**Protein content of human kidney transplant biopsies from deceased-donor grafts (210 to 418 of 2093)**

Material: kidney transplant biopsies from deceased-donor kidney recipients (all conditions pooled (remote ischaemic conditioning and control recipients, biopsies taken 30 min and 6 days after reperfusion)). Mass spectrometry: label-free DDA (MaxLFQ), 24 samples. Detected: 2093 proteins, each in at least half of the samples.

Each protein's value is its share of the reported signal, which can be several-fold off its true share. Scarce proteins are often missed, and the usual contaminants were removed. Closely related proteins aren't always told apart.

Symbol	Share (ppm)
GSTP1	730
CBR1	720
GALM	720
KHSRP	710
HNRNPA3	710
CTSH	690
EIF5A/EIF5AL1/EIF5A2	690
ACADS	690
UQCRC1	680
HDGF	680
FBP2	680
ATP5F1D	670
MT1X/MT1G/MT2A/…	670
CFH	670
BLVRB	670
DPP4	660
NDUFS1	660
SOD1	660
NDUFA8	650
MYH10	650
SERPINA3	650
CAP1	650
ESD	650
ANXA5	640
ALDH1B1	640
A1BG	640
UQCRB	640
PIGR	630
CMBL	630
CTSZ	620
APCS	620
TKT	620
ATP6V1B2	620
PLG	610
ARHGDIA	610
HINT2	610
TXNDC5	610
NUCB1	600
ATP5PO	600
IVD	600
YWHAE	600
IDH1	600
GGH	590
HINT1	590
SUOX	590
YWHAB	590
COL6A3	590
QDPR	580
YWHAG	580
STIP1	580
CYB5A	570
LMNB1	570
NUMA1	570
SDHB	560
KRT7	560
EIF4H	550
COX5A	550
LPP	540
GNS	540
LGALS1	540
FABP3	530
LAP3	530
AK4	530
DECR1	530
CTSC	530
MIF	520
APOE	520
S100A11	520
ETFA	520
NIT2	520
TNXB	510
AKR1B1	510
ACO1	510
CGNL1	510
RPLP2	510
ORM2	510
SELENBP1	500
ATP5PF	500
ATP5F1C	500
C9	500
EEA1	500
UQCRH	490
LGALS3BP	490
HEXA	490
PTGR1	490
EMILIN1	480
PRELP	480
CNN3	480
PDHB	480
ENPEP	480
ACADSB	480
ANXA4	470
CAPG	460
PSMA6	460
LAMA5	460
GGT1/GGT3P/GGT2P	460
RAD23B	460
MYEF2	460
UCHL1	450
RGN	450
ATP6V1E1	450
HNRNPU	450
UQCRC2	450
PCK1	450
ALDH9A1	450
ANP32A	440
TXNRD2	440
DBI	440
CKB	440
PHB1	440
ALDH7A1	440
ST13/ST13P5/ST13P4	430
HYOU1	430
HIBADH	430
EEF1B2	430
LRP2	430
PPA1	430
HNRNPF	430
NDUFV2	430
WDR1	420
FH	420
ZYX	420
PC	420
ERP29	410
COX4I1	410
SERPING1	410
MME	410
LAMP1	410
BIN1	400
MYL12A/MYL12B	400
COL4A6	400
PSMA1	400
NAXE	400
RPSA	390
CLIC4	390
VCAN	390
PSMA7	390
APOD	380
HSPA4	380
CSRP1	380
NSFL1C	380
F9	370
BAG3	370
PDIA6	370
CRYM	370
PSAP	370
IGKV3-20	360
HSDL2	360
DDAH2	360
SFN	360
TPR	360
TNS1	360
ATP5ME	360
CA1	350
ACAA2	350
HOGA1	350
LAMB1	350
TXNRD1	350
DCTN2	350
HAGH	350
MVP	350
BASP1	350
SHMT1	350
AHSG	350
HSD17B10	340
IGHV3-13/IGHV3-48/IGHV3-23	340
RIDA	340
LRG1	340
MYH11	340
TTR	340
ALDH1L1	330
ABAT	330
PAPLN	330
PSMA5	330
SET/SETSIP	330
DHRS4	330
PPL	330
GLYAT	330
CPQ	330
CMPK1	330
PPIB	330
ATP1A1	330
RCN1	320
ANXA6	320
NONO	320
PTBP1	320
PSMA4	310
HNRNPM	310
KGD4	310
SORD	310
PDHA1	310
ECHDC3	300
DPYS	300
HSP90AA1	300
IGHG3	300
GCSH	300
GRPEL1	300
IGLL5/IGLC1	300
GPX1	290
TNC	290
TMOD3	290
AK1	290
SRI	290
OGN	290
ANXA1	290
PDLIM1	290
HNRNPH3	290
GDI1	280
PCCB	280